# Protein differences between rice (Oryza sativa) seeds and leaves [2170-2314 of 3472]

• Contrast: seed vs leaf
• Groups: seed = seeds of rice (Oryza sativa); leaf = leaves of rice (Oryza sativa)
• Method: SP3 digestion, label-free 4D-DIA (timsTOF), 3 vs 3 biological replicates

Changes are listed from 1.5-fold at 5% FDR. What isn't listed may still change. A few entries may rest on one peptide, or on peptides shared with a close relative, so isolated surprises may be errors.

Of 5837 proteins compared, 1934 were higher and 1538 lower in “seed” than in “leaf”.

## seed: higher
• Os11g0599500, DEAD-box ATP-dependent RNA helicase 52C: 2.4×, 3/3 agree, q=3e-06
• XDH, Xanthine dehydrogenase: 2.4×, 3/3 agree, q=9e-07
• OsJ_22874, Peroxidase: 2.4×, 3/3 agree, q=0.0004
• Os04g0525600, ATP-dependent Clp protease proteolytic subunit: 2.4×, 3/3 agree, q=7e-05
• OsJ_08102, histidinol-phosphate transaminase: 2.4×, 3/3 agree, q=7e-06
• Os01g0195500, Translation machinery-associated protein 22: 2.4×, 3/3 agree, q=0.0002
• PDIL2-1, Protein disulfide isomerase-like 2-1: 2.4×, 3/3 agree, q=5e-07
• OsJ_33116, Uncharacterized protein: 2.4×, 2/2 agree, q=0.005
• OsJ_14995, Uncharacterized protein: 2.4×, 3/3 agree, q=0.0007
• OsJ_15126, Phosphofructokinase domain-containing protein: 2.4×, 3/3 agree, q=4e-06
• Os06g0714500, Os06g0714500 protein: 2.4×, 3/3 agree, q=0.0001
• Os04g0181100, OSJNBa0027O01.6 protein: 2.4×, 3/3 agree, q=0.01
• B1144D11.37-1, Os01g0559000 protein: 2.4×, 3/3 agree, q=4e-05
• Os07g0608500, 30S ribosomal protein S3, chloroplastic: 2.4×, 3/3 agree, q=4e-05
• BP-73, SAP-like protein BP-73: 2.4×, 3/3 agree, q=0.0005
• ALDH5F1, Succinate-semialdehyde dehydrogenase, mitochondrial: 2.4×, 3/3 agree, q=4e-06
• Os04g0136700, OSJNBa0095E20.4 protein: 2.4×, 3/3 agree, q=0.003
• Os01g0338600, Os01g0338600 protein: 2.4×, 3/3 agree, q=2e-05
• Os01g0679700/Os05g0557000, Large ribosomal subunit protein eL43z: 2.4×, 3/3 agree, q=3e-06
• Os11g0482000, Small ribosomal subunit protein uS7c: 2.4×, 3/3 agree, q=2e-07
• Os01g0566900, Os01g0566900 protein: 2.4×, 3/3 agree, q=4e-07
• ADF7, Actin-depolymerizing factor 7: 2.4×, 3/3 agree, q=5e-05
• Os12g0540900, tryptophan--tRNA ligase: 2.4×, 3/3 agree, q=2e-07
• Os04g0573300, OSJNBa0019K04.9 protein: 2.4×, 3/3 agree, q=0.0002
• Os02g0230100, Os02g0230100 protein: 2.3×, 3/3 agree, q=1e-05
• Os01g0750800, Os01g0750800 protein: 2.3×, 3/3 agree, q=2e-05
• P0005C02.108, Fasciclin-like arabinogalactan-protein: 2.3×, 3/3 agree, q=3e-07
• Os02g0204000, Os02g0204000 protein: 2.3×, 3/3 agree, q=0.0002
• Os12g0482700, Os12g0482700 protein: 2.3×, 3/3 agree, q=3e-05
• OsJ_19597, glucose-6-phosphate 1-epimerase: 2.3×, 3/3 agree, q=0.0001
• 2ODD33, Homoarginine-6-hydroxylase 2-ODD-233: 2.3×, 3/3 agree, q=2e-06
• OsJ_29704, Uncharacterized protein: 2.3×, 3/3 agree, q=0.0003
• OSJNBb0027B08.33, Hydrolase: 2.3×, 2/2 agree, q=0.0005
• OS9, Protein OS-9 homolog: 2.3×, 3/3 agree, q=0.0006
• Os05g0346100, Os05g0346100 protein: 2.3×, 3/3 agree, q=4e-07
• RAD23, Probable ubiquitin receptor RAD23: 2.3×, 3/3 agree, q=0.05
• OsJ_35657, Sec39 domain-containing protein: 2.3×, 3/3 agree, q=1e-05
• Os09g0401200, TPR repeat-containing thioredoxin TDX: 2.3×, 3/3 agree, q=4e-05
• OJ1742_G01.36-1, Monosaccharide transporter: 2.3×, 3/3 agree, q=5e-05
• Os04g0415200, HVA22-like protein: 2.3×, 3/3 agree, q=0.01
• Os03g0289200, Protein YIP: 2.3×, 3/3 agree, q=0.008
• Os03g0650700, Os03g0650700 protein: 2.3×, 3/3 agree, q=1e-05
• Os01g0155400, Os01g0155400 protein: 2.3×, 3/3 agree, q=0.002
• Os12g0555500, Os12g0555500 protein: 2.3×, 3/3 agree, q=1e-05
• Os05g0513200, Os05g0513200 protein: 2.3×, 3/3 agree, q=6e-05
• Os04g0553000, Os04g0553000 protein: 2.3×, 3/3 agree, q=8e-05
• Os05g0301600, Os05g0301600 protein: 2.3×, 3/3 agree, q=0.0003
• Os09g0503100, Os09g0503100 protein: 2.3×, 3/3 agree, q=2e-05
• PRMT5, Protein arginine N-methyltransferase 5: 2.3×, 3/3 agree, q=1e-06
• OSJNBa0022C08.16, Inositol hexakisphosphate and diphosphoinositol-pentakisphosphate kinase: 2.3×, 3/3 agree, q=0.0007
• P0498E12.110, Band 7 protein: 2.3×, 3/3 agree, q=3e-06
• B1096A10.22-1, Os01g0855000 protein: 2.3×, 3/3 agree, q=0.0005
• Os01g0840100, HSP70: 2.3×, 3/3 agree, q=0.0005
• Os01g0168100, Kinase interacting protein 1-like: 2.3×, 3/3 agree, q=4e-05
• Os01g0268800, Os01g0268800 protein: 2.3×, 3/3 agree, q=0.002
• Os05g0162200, Os05g0162200 protein: 2.3×, 3/3 agree, q=2e-06
• BGLU31, Beta-glucosidase 31: 2.3×, 3/3 agree, q=5e-05
• OsJ_20419, Glycosyltransferase: 2.3×, 3/3 agree, q=7e-05
• OsJ_15669, Ubiquitin carboxyl-terminal hydrolase: 2.3×, 3/3 agree, q=6e-05
• Os04g0103200, Eukaryotic translation initiation factor 3 subunit M: 2.3×, 3/3 agree, q=5e-07
• Os02g0102900, Os02g0102900 protein: 2.3×, 3/3 agree, q=3e-07
• OsJ_34403, Uncharacterized protein: 2.3×, 3/3 agree, q=0.003
• Os04g0117800, Os04g0117800 protein: 2.3×, 3/3 agree, q=3e-07
• Os03g0335300, Os03g0335300 protein: 2.3×, 3/3 agree, q=5e-06
• PL10B, DEAD-box ATP-dependent RNA helicase 52B: 2.3×, 3/3 agree, q=4e-07
• LOC_Os03g44660, 5'-nucleotidase: 2.3×, 3/3 agree, q=1e-05
• Os04g0530400, OSJNBa0074L08.20 protein: 2.3×, 3/3 agree, q=0.0001
• Os09g0321900, Os09g0321900 protein: 2.3×, 3/3 agree, q=0.001
• Os03g0183800, Os03g0183800 protein: 2.3×, 3/3 agree, q=0.0007
• Os02g0557600, Ligatin (Hepatocellular carcinoma-associated antigen 56): 2.3×, 3/3 agree, q=8e-07
• URH2, Probable uridine nucleosidase 2: 2.2×, 3/3 agree, q=9e-06
• Os01g0794500, Os01g0794500 protein: 2.2×, 3/3 agree, q=0.01
• Os03g0698350, Os03g0698350 protein: 2.2×, 2/2 agree, q=0.009

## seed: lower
• Os02g0778200, isoleucine--tRNA ligase: 2.1×, 3/3 agree, q=0.01
• Os10g0571200, Pyruvate kinase: 2.1×, 3/3 agree, q=0.004
• Os02g0229400, Os02g0229400 protein: 2.1×, 3/3 agree, q=0.0003
• OSJNBa0078O01.3, Trafficking protein particle complex subunit 13: 2.1×, 3/3 agree, q=0.0002
• Os05g0112800, 33 kDa secretory protein: 2.1×, 3/3 agree, q=0.01
• Os07g0643800, Dirigent protein: 2.1×, 3/3 agree, q=3e-05
• Os02g0109800, Kinesin light chain-like protein: 2.1×, 3/3 agree, q=3e-05
• PBC1, Proteasome subunit beta type-3: 2.1×, 3/3 agree, q=5e-05
• Os06g0325500, Os06g0325500 protein: 2.1×, 3/3 agree, q=1e-05
• OsJ_22372, Heat-shock protein: 2.1×, 3/3 agree, q=7e-05
• Os04g0629100, Os04g0629100 protein: 2.1×, 2/2 agree, q=0.02
• Os06g0103500, Acyl-coenzyme A oxidase: 2.1×, 3/3 agree, q=1e-06
• LOC_Os11g07470, Expressed protein: 2.1×, 3/3 agree, q=4e-06
• OJ1136_F03.24, Calcium/calmodulin-dependent protein kinase: 2.1×, 3/3 agree, q=0.005
• OsJ_35527, CCR4-NOT transcription complex subunit 11: 2.1×, 3/3 agree, q=0.0007
• OSJNBa0028F23.5, Alcohol dehydrogenase: 2.1×, 3/3 agree, q=8e-05
• OsJ_11159, Pre-mRNA-processing factor 17: 2.1×, 3/3 agree, q=3e-05
• IRL8, Plant intracellular Ras-group-related LRR protein 8: 2.1×, 3/3 agree, q=0.01
• P0003E08.2-1, Os01g0663800 protein: 2.1×, 3/3 agree, q=0.003
• HCT1, Hydroxycinnamoyltransferase 1: 2.1×, 3/3 agree, q=2e-05
• Os04g0103300, Os04g0103300 protein: 2.1×, 3/3 agree, q=0.03
• RBOHB, Respiratory burst oxidase homolog protein B: 2.1×, 2/2 agree, q=0.009
• Os04g0626900, Os04g0626900 protein: 2.1×, 3/3 agree, q=0.007
• Os12g0169700, Os12g0169700 protein: 2.1×, 3/3 agree, q=4e-06
• OsJ_33804, Adenosylhomocysteinase: 2×, 3/3 agree, q=1e-06
• LOC_Os12g15060, Retrotransposon protein, putative, unclassified: 2×, 3/3 agree, q=0.003
• PLD2, Phospholipase D alpha 2: 2×, 3/3 agree, q=0.03
• Os08g0155100, 27k vesicle-associated membrane protein-associated protein: 2×, 3/3 agree, q=0.0007
• Os04g0614000, 2,4-dienoyl-CoA reductase [(3E)-enoyl-CoA-producing]: 2×, 3/3 agree, q=6e-05
• OsJ_19048, Transcription elongation factor spt6: 2×, 3/3 agree, q=0.0005
• Os04g0564600, OSJNBa0017B10.6 protein: 2×, 3/3 agree, q=0.02
• OsJ_36351, Acyl carrier protein: 2×, 3/3 agree, q=0.007
• OsJ_01438, Carbohydrate-binding-like fold: 2×, 3/3 agree, q=2e-06
• NAD9, NADH dehydrogenase [ubiquinone] iron-sulfur protein 3: 2×, 3/3 agree, q=3e-06
• OsJ_20663, AAA+ ATPase domain-containing protein: 2×, 2/2 agree, q=0.004
• Os02g0794700, Leucine aminopeptidase 2, chloroplastic: 2×, 3/3 agree, q=5e-07
• Os06g0103600, glycine--tRNA ligase: 2×, 3/3 agree, q=0.03
• OsJ_14829, DNA/RNA-binding protein Alba-like domain-containing protein: 2×, 3/3 agree, q=0.0006
• Os01g0928800, Long chain base biosynthesis protein 2d: 2×, 3/3 agree, q=0.007
• Os03g0194600, Os03g0194600 protein: 2×, 3/3 agree, q=0.0004
• P0496C02.119, Glycosyltransferase: 2×, 2/2 agree, q=0.003
• P0505A04.10-2, tryptophan synthase: 2×, 3/3 agree, q=1e-05
• OsJ_08956, RmlD-like substrate binding domain-containing protein: 2×, 3/3 agree, q=0.001
• GLO4, Peroxisomal (S)-2-hydroxy-acid oxidase GLO4: 2×, 3/3 agree, q=1e-06
• nad7, NAD(P)H dehydrogenase subunit H: 2×, 3/3 agree, q=3e-05
• OSJNBb0048D20.2, Uncharacterized protein: 2×, 3/3 agree, q=0.0009
• Os09g0531800, Hexosyltransferase: 2×, 2/2 agree, q=0.02
• Os12g0604800, Os12g0604800 protein: 2×, 3/3 agree, q=8e-05
• Os05g0395000, Os05g0395000 protein: 2×, 3/3 agree, q=5e-06
• Os01g0659200, H+-exporting ATPase: 2×, 3/3 agree, q=6e-06
• Os08g0559400, Peptidyl-prolyl cis-trans isomerase: 2×, 3/3 agree, q=0.0002
• Os10g0135600, Os10g0135600 protein: 2×, 3/3 agree, q=0.002
• MSRB5, Peptide methionine sulfoxide reductase B5: 2×, 3/3 agree, q=3e-05
• Os01g0761300, Os01g0761300 protein: 2×, 3/3 agree, q=0.005
• B7EQP9, Amine oxidase: 2×, 2/2 agree, q=0.004
• OJ1595_D08.27-1, Os09g0470900 protein: 2×, 3/3 agree, q=0.0003
• OsJ_34897, Protein kinase domain-containing protein: 2×, 3/3 agree, q=0.01
• Os01g0966300, Alpha-MPP: 2×, 3/3 agree, q=3e-05
• OsJ_11803, Nucleotide-binding protein: 2×, 3/3 agree, q=0.002
• Os05g0199500, Hexosyltransferase: 2×, 2/2 agree, q=0.04
• LOC_Os10g36780, Prolyl carboxypeptidase like protein, putative, expressed: 2×, 3/3 agree, q=0.004
• P0666G10.134, RBR-type E3 ubiquitin transferase: 2×, 3/3 agree, q=0.0004
• Os04g0610500, Methionine aminopeptidase: 2×, 2/2 agree, q=0.003
• Os07g0586500, Os07g0586500 protein: 2×, 3/3 agree, q=9e-06
• Os04g0464500, Os04g0464500 protein: 2×, 3/3 agree, q=5e-05
• Os06g0145800, Os06g0145800 protein: 2×, 3/3 agree, q=0.0004
• Os02g0717400, Clustered mitochondria protein homolog: 2×, 3/3 agree, q=5e-06
• HDAC1, Histone deacetylase 1: 2×, 3/3 agree, q=0.0003
• Os06g0116800, GFA2: 2×, 3/3 agree, q=0.007
• AGO4B, Protein argonaute 4B: 2×, 3/3 agree, q=7e-06
• OsJ_24793, HVA22-like protein: 2×, 3/3 agree, q=0.0007
• Os08g0562700, Puromycin-sensitive aminopeptidase: 2×, 3/3 agree, q=5e-06